# PLEKHO2 (Pleckstrin homology domain-containing family O member 2), Homo sapiens (entries 1 to 261 of 523)

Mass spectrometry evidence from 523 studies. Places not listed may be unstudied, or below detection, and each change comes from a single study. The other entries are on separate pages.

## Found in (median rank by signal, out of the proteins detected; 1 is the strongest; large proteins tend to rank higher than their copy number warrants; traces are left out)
pleura  rank 460 of 5500 (1 study)
microglia  rank 600 of 7200 (1 study)
spleen  rank 410 of 3200 (1 study)
iPSC-derived macrophages  rank 540 of 4500 (4 studies, 400 to 960)
monocyte-derived macrophages  rank 550 of 3900 (10 studies, middle half 500 to 660)
macrophages  rank 550 of 3600 (2 studies, 360 to 750)
circulating osteoprogenitor cells  rank 510 of 2900 (1 study)
glioblastoma  rank 770 of 6400 (3 studies, 650 to 2500)
synovial membrane  rank 820 of 7000 (1 study)
pericytes (Homo sapiens with Severe acute respiratory syndrome coronavirus 2)  rank 800 of 6500 (1 study)
foreskin fibroblasts  rank 870 of 7200 (1 study)
iPSC-derived microglia  rank 730 of 4800 (4 studies, 340 to 860)
pericytes (Homo sapiens with Human immunodeficiency virus 1 with Severe acute respiratory syndrome coronavirus 2)  rank 860 of 6500 (1 study)
mesangial cells  rank 890 of 6800 (1 study)
sputum  rank 560 of 2600 (1 study)
brown adipocytes  rank 620 of 3100 (1 study)
blood neutrophils  rank 670 of 3500 (10 studies, middle half 520 to 830)
SGBS preadipocytes  rank 580 of 2600 (1 study)
monocyte-derived dendritic cells  rank 560 of 2100 (1 study)
pericytes  rank 1000 of 6500 (1 study)
tumor-associated macrophages  rank 860 of 4700 (2 studies, 460 to 1300)
platelets  rank 720 of 3100 (7 studies, 600 to 1100)
neutrophils  rank 730 of 2900 (5 studies, 270 to 970)
kidney cortex  rank 420 of 960 (1 study)
THP-1 macrophages  rank 860 of 4000 (10 studies, middle half 730 to 1200)
bronchoalveolar lavage fluid  rank 940 of 4600 (1 study)
monocytes  rank 760 of 2900 (4 studies, 490 to 1100)
cultured adipocytes  rank 1100 of 6000 (1 study)
synovial fibroblasts  rank 910 of 4100 (2 studies, 800 to 1000)
mature monocyte-derived dendritic cells  rank 900 of 3800 (1 study)
peripheral blood mononuclear cells  rank 1100 of 6100 (4 studies, 970 to 2100)
monocyte-derived mature dendritic cells  rank 940 of 3900 (1 study)
blood platelets  rank 780 of 2600 (4 studies, 690 to 960)
THP-1 cells (Homo sapiens with Mycobacterium marinum)  rank 870 of 3100 (1 study)
monocyte-derived mature dendritic cells (Homo sapiens with Human alphaherpesvirus 1)  rank 1000 of 3900 (1 study)
intermediate monocytes  rank 1000 of 4100 (1 study)
monocyte-derived mature dendritic cells (Homo sapiens with Human alphaherpesvirus 2)  rank 1000 of 3900 (1 study)
mature monocyte-derived dendritic cells (Homo sapiens with human herpesvirus 1)  rank 1000 of 3800 (1 study)
monocytes (Homo sapiens with Zika virus)  rank 900 of 2800 (1 study)
mature monocyte-derived dendritic cells (Homo sapiens with human herpesvirus 2)  rank 1100 of 3800 (1 study)
iPSC-derived retinal pigment epithelium  rank 1500 of 7600 (1 study)
Burkitt lymphoma tumor  rank 1200 of 4900 (1 study)
subcutaneous adipose tissue  rank 1300 of 4800 (2 studies, 880 to 1700)
HCA2 fibroblasts  rank 840 of 2000 (1 study)
THP-1 macrophages (Homo sapiens with Vaccinia virus)  rank 1600 of 7200 (1 study)
adipocytes  rank 1200 of 3700 (2 studies, 970 to 1400)
vertebra  rank 1500 of 5700 (1 study)
bone marrow mesenchymal stromal cells  rank 1400 of 4800 (2 studies, 1200 to 1500)
KGN cells  rank 1300 of 4100 (3 studies, 880 to 1400)
aortic valve  rank 1200 of 3800 (1 study)
K029A cells  rank 1600 of 6600 (1 study)
HFF-1 cells  rank 1800 of 7200 (2 studies, 1700 to 1900)
iris  rank 1100 of 2800 (1 study)
tonsil  rank 1500 of 5000 (1 study)
placenta  rank 1100 of 2500 (1 study)
low-density neutrophils  rank 1300 of 3200 (1 study)
mature scar  rank 840 of 1400 (1 study)
lung tumor  rank 1700 of 5700 (4 studies, 1500 to 2100)
carotid artery  rank 1000 of 2200 (1 study)
mitral valve  rank 1200 of 3000 (1 study)
dermal microvascular endothelial cells  rank 1800 of 6500 (1 study)
thoracic aorta  rank 1900 of 6800 (1 study)
KMS-34 cells  rank 1600 of 4700 (1 study)
metastatic pancreatic ductal adenocarcinoma tumor  rank 2000 of 7000 (1 study)
sonicate fluid  rank 1200 of 2700 (1 study)
valve interstitial cells  rank 2100 of 7600 (1 study)
CD34+ hematopoietic stem/progenitor cells  rank 2000 of 7000 (1 study)
gingival crevicular fluid (Homo sapiens with microbial community)  rank 1200 of 2500 (1 study)
lung microvascular endothelial cells  rank 1600 of 4600 (1 study)
451Lu cells  rank 1500 of 4000 (1 study)
breast tumor  rank 1700 of 4900 (3 studies, 1300 to 1700)
appendix  rank 1100 of 2000 (1 study)
T cells  rank 1600 of 4000 (3 studies, 630 to 1900)
lung  rank 1400 of 3400 (9 studies, middle half 1300 to 2400)
aortic smooth muscle cells  rank 1800 of 5300 (1 study)
articular chondrocytes  rank 2100 of 7200 (1 study)
LX-2 cells  rank 2100 of 7300 (2 studies, 1600 to 2700)
MRC-5 cells  rank 1900 of 5900 (1 study)
CD4+CCR6+ T cells  rank 1800 of 5000 (1 study)
KBM-7 cells  rank 2200 of 7500 (1 study)
cartilage chondrocytes  rank 1400 of 3100 (1 study)
bone marrow stromal stem cells  rank 1500 of 3700 (1 study)
brain organoids (Homo sapiens with Oropouche virus)  rank 1800 of 5200 (1 study)
HFFF-TERT fibroblasts  rank 2100 of 6900 (2 studies, 2000 to 2200)
drain fluid  rank 980 of 1500 (1 study)
IMR-90 cells  rank 2200 of 7500 (1 study)
SK-MEL-28 cells  rank 2700 of 11000 (1 study)
dental pulp stem cells  rank 1700 of 4400 (1 study)
bone marrow leukemic blasts  rank 1200 of 2200 (1 study)
SK-MEL-2 cells  rank 2300 of 8000 (1 study)
leukemic stem/progenitor cells  rank 2300 of 7800 (1 study)
gingival fibroblasts (Homo sapiens with Human alphaherpesvirus 1)  rank 1900 of 5200 (1 study)
carotid atherosclerotic plaque  rank 1700 of 4400 (1 study)
skull bone marrow  rank 1700 of 4300 (1 study)
coronary artery smooth muscle cells  rank 1600 of 3600 (2 studies)
head and neck squamous cell carcinoma tumor  rank 2500 of 9200 (1 study)
dermal fibroblasts  rank 2000 of 5700 (9 studies, middle half 1900 to 2300)
skeletal muscle myotubes  rank 1600 of 3400 (2 studies, 1500 to 1600)
pancreatic tumor  rank 2400 of 8200 (2 studies, 1900 to 3000)
lung alveoli  rank 1100 of 1700 (1 study)
HFFF-TERT fibroblasts (Homo sapiens with Vaccinia virus)  rank 2200 of 6900 (2 studies, 2100 to 2400)
pancreatic duct-like organoids  rank 1700 of 3900 (1 study)
MRC-5 cells (Homo sapiens with Simian adenovirus Y25 with Severe acute respiratory syndrome coronavirus 2)  rank 2100 of 5900 (1 study)
liver endothelial cells  rank 2500 of 8400 (1 study)
mural thrombus  rank 1100 of 1700 (1 study)
cancer-associated fibroblasts  rank 2200 of 6700 (2 studies, 2100 to 2400)
Tig120 fibroblasts  rank 1600 of 3500 (1 study)
pancreatic stroma  rank 2000 of 5300 (1 study)
endothelial colony forming cells  rank 2500 of 8300 (1 study)
melanoma  rank 2400 of 7300 (3 studies, 2100 to 2400)
PL-21 cells  rank 2100 of 5700 (1 study)
tumor  rank 2200 of 6200 (1 study)
dermal lymphatic endothelial cells  rank 1900 of 4600 (1 study)
lung endothelial cells  rank 2600 of 8500 (1 study)
CD4+ T cells  rank 2000 of 5300 (2 studies, 1700 to 2400)
mobilized peripheral blood CD34+ cells  rank 2600 of 8300 (1 study)
HFFF-TERT fibroblasts (Homo sapiens with human cytomegalovirus)  rank 2200 of 5800 (1 study)
CD8+ T cell clones  rank 1500 of 2800 (1 study)
colon submucosa/wall  rank 1600 of 3000 (1 study)
embryoid bodies  rank 2400 of 7200 (1 study)
prostate cancer cells  rank 2800 of 9600 (1 study)
blood outgrowth endothelial cells  rank 2600 of 8300 (1 study)
surgical drain fluid  rank 1200 of 1700 (1 study)
pelvis  rank 2100 of 5400 (1 study)
urinary bladder  rank 2000 of 4600 (1 study)
NB4 cells  rank 2000 of 4900 (2 studies, 930 to 3200)
WM239A cells  rank 2500 of 7200 (1 study)
skull  rank 1900 of 4200 (2 studies, 1800 to 2000)
thyroid gland  rank 1900 of 4100 (2 studies, 1800 to 2000)
uterine fluid  rank 1500 of 2400 (1 study)
skin  rank 1900 of 4200 (6 studies, 400 to 2300)
skin fibroblasts  rank 1900 of 4100 (9 studies, middle half 1400 to 2300)
HLE-B3 cells  rank 2000 of 4600 (1 study)
occipital artery  rank 1900 of 4200 (1 study)
melanoma tumor  rank 1600 of 2700 (1 study)
cardiac endothelial cells  rank 2700 of 8400 (1 study)
bone marrow plasma cells  rank 2000 of 4400 (2 studies, 1900 to 2100)
skin-derived mast cells  rank 1900 of 4100 (1 study)
fibroblasts (Homo sapiens with Murine respirovirus)  rank 2600 of 7300 (1 study)
thyroid  rank 1300 of 1900 (1 study)
temporal artery  rank 2000 of 4200 (1 study)
aortic endothelial cells  rank 2400 of 6100 (2 studies, 1500 to 3300)
colon  rank 2100 of 4500 (4 studies, 740 to 3700)
cardiac fibroblasts  rank 1900 of 3900 (1 study)
pelvis bone marrow  rank 2300 of 5500 (1 study)
OVCAR-8 cells  rank 2500 of 6600 (1 study)
kidney endothelial cells  rank 2900 of 8500 (1 study)
midbrain organoids  rank 2500 of 6300 (1 study)
SKM-1 cells  rank 2400 of 6000 (1 study)
peripheral blood AML blasts  rank 2300 of 5500 (1 study)
CD3+ T cells  rank 1800 of 3100 (1 study)
skin mast cells  rank 1700 of 2900 (1 study)
endothelial cells  rank 2100 of 4300 (1 study)
kidney tubular epithelial cells  rank 3100 of 9200 (1 study)
mesenchymal stem cells  rank 2700 of 6900 (2 studies, 2400 to 3000)
AML cells  rank 2500 of 5800 (4 studies, 2000 to 2800)
ileum  rank 1900 of 3500 (1 study)
HEK293 Flp-In cells  rank 3000 of 8400 (1 study)
THP-1 cells  rank 2500 of 5900 (13 studies, middle half 2000 to 3000)
memory T cells  rank 2400 of 5500 (1 study)
regulatory T cells  rank 1800 of 3100 (1 study)
kidney  rank 2000 of 3700 (2 studies, 1300 to 2600)
ovarian tumor  rank 2800 of 7300 (3 studies, 2500 to 3600)
HFE145 cells  rank 1600 of 2400 (1 study)
peripheral blood leukemia cells  rank 2500 of 5600 (3 studies, 2400 to 2900)
hTERT-BJ-5ta fibroblasts  rank 1600 of 2300 (1 study)
SK-MEL-239 cells  rank 2300 of 4700 (1 study)
vertebra bone marrow  rank 2500 of 5400 (1 study)
Kasumi-1 cells  rank 2000 of 3600 (2 studies)
exocrine pancreas parenchyma  rank 2600 of 5900 (1 study)
adipose tissue mast cells  rank 1800 of 3000 (1 study)
adrenal gland  rank 2700 of 6300 (3 studies, 1100 to 3000)
lentoid bodies  rank 3200 of 8700 (1 study)
ARPE-19 cells  rank 3100 of 8300 (1 study)
breast  rank 2600 of 5900 (3 studies, 1000 to 3100)
SNU-387 cells  rank 2700 of 6300 (2 studies, 2200 to 3200)
CD8+ T cells  rank 1800 of 2600 (1 study)
liver metastasis  rank 2900 of 7000 (1 study)
BeWo b30 cells  rank 2000 of 3400 (1 study)
U937 cells  rank 2600 of 5800 (5 studies, 1700 to 3700)
brain endothelial cells  rank 3200 of 8500 (1 study)
myotubes  rank 2400 of 4800 (1 study)
HUVEC  rank 3000 of 7500 (4 studies, 2600 to 3300)
liver sinusoidal endothelial cells  rank 2900 of 6800 (1 study)
OMM2.5 cells  rank 2000 of 3400 (1 study)
cholangiocytes  rank 3000 of 7500 (1 study)
HFF-1 cells (Homo sapiens with Human betaherpesvirus 5)  rank 2500 of 5100 (1 study)
hepatic stellate cells  rank 2800 of 6400 (1 study)
OCI cells  rank 1900 of 2900 (1 study)
frontal cortex  rank 2600 of 5500 (2 studies, 2500 to 2700)
meibomian gland carcinoma cells  rank 2200 of 3800 (1 study)
myoblasts (Homo sapiens with Zika virus)  rank 2000 of 3300 (1 study)
HT-1080 cells  rank 3400 of 8900 (1 study)
AML blasts  rank 2700 of 5800 (2 studies, 2200 to 3200)
3D bone model  rank 2100 of 3300 (1 study)
conventional CD4+ T cells  rank 2000 of 3000 (1 study)
limbal epithelial stem cells  rank 2300 of 4100 (1 study)
BJ-5ta cells  rank 2900 of 6400 (1 study)
HFFF-TERT fibroblasts (Homo sapiens with Human betaherpesvirus 5)  rank 3200 of 7800 (1 study)
U1 cells (Homo sapiens with Human immunodeficiency virus 1)  rank 3000 of 6400 (1 study)
A1847 cells  rank 2500 of 4400 (1 study)
myoblasts  rank 2200 of 3400 (1 study)
heart left ventricle  rank 3100 of 6800 (2 studies, 2900 to 3200)
coronary artery endothelial cells  rank 2600 of 4800 (2 studies, 2100 to 3100)
glioblastoma tumor  rank 2100 of 3100 (1 study)
brain microvascular endothelial cells  rank 2600 of 4900 (5 studies, 2100 to 2900)
craniopharyngioma  rank 2700 of 5300 (1 study)
fibroblasts  rank 3100 of 6800 (5 studies, 2600 to 3900)
prefrontal cortex  rank 3500 of 8500 (1 study)
cardiac organoids  rank 3100 of 6600 (1 study)
iPSC-derived endothelial cells  rank 3100 of 6700 (1 study)
urothelial cells (Homo sapiens with BK polyomavirus)  rank 3300 of 7500 (1 study)
CD8+ CAR-T cells  rank 3100 of 6400 (1 study)
urothelial cells  rank 3300 of 7500 (1 study)
RKO cells  rank 3300 of 7100 (2 studies, 2300 to 4200)
OCI-AML3 cells  rank 2800 of 5200 (2 studies)
perirhinal cortex  rank 2700 of 4900 (1 study)
colorectal tumor  rank 2500 of 4000 (3 studies, 1700 to 2800)
LPS141 cells  rank 3500 of 8200 (1 study)
ovarian carcinoma  rank 2600 of 4400 (1 study)
MOLM-13 cells  rank 3400 of 7600 (2 studies, 2800 to 4100)
HFFF2 cells  rank 3200 of 6700 (1 study)
DKFZ-BT40 cells  rank 3000 of 5600 (1 study)
HMy2.C1R cells  rank 3500 of 7700 (1 study)
MUTZ-3 cells  rank 2600 of 4200 (1 study)
cardiac microtissue  rank 2300 of 3300 (1 study)
soleus muscle  rank 3000 of 5800 (1 study)
RC-K8 cells  rank 3600 of 7800 (1 study)
H1299 cells  rank 3500 of 7500 (2 studies, 2600 to 4400)
oral squamous cell carcinoma  rank 2700 of 4600 (1 study)
MM.1S cells  rank 3200 of 6400 (6 studies, 2400 to 3900)
SaOS-2 cells  rank 3000 of 5400 (2 studies, 1900 to 4000)
SIG-M5 cells  rank 3100 of 5800 (1 study)
DKFZ-BT66 cells  rank 3100 of 5700 (1 study)
iPSC-derived astrocytes (Homo sapiens with JC polyomavirus)  rank 3600 of 7600 (1 study)
liver  rank 3000 of 5100 (11 studies, middle half 2800 to 3400)
high-grade glioma  rank 2800 of 4600 (1 study)
bile duct  rank 2800 of 4600 (1 study)
esophagus  rank 3200 of 5900 (2 studies, 2600 to 3900)
pancreatic neuroendocrine neoplasm  rank 3500 of 7000 (1 study)
colon mucosa  rank 2700 of 4200 (3 studies, 2000 to 2800)
placenta barrier model  rank 3500 of 7000 (1 study)
medulloblastoma  rank 3700 of 7700 (2 studies, 3200 to 4100)
left atrium  rank 3000 of 5300 (1 study)
NCI-H929 cells  rank 3900 of 8500 (1 study)
fibroblasts (Homo sapiens with human cytomegalovirus)  rank 3400 of 6600 (1 study)
CA1 region of hippocampus  rank 3100 of 5300 (1 study)
brain  rank 3000 of 5100 (3 studies, 2300 to 3200)
UT-7 cells  rank 3200 of 5900 (1 study)
occipital cortex  rank 2600 of 3800 (1 study)
Mono-Mac-6 cells  rank 3300 of 6000 (1 study)
right atrium  rank 3100 of 5200 (2 studies, 2800 to 3400)
hippocampus  rank 3100 of 5300 (1 study)
SD-1 cells  rank 3300 of 5700 (1 study)
HT-29 cells  rank 3900 of 8300 (2 studies, 2600 to 5300)
iPSC-derived myoblasts  rank 3300 of 5700 (1 study)
OV81.2 cells  rank 3700 of 7200 (1 study)
renal proximal tubular epithelial cells (Homo sapiens with BK polyomavirus)  rank 3800 of 7500 (1 study)
renal proximal tubular epithelial cells  rank 3800 of 7500 (1 study)
AC16 cells (Homo sapiens with Severe acute respiratory syndrome coronavirus 2)  rank 2900 of 4400 (1 study)
AMO-1 cells  rank 3200 of 5300 (1 study)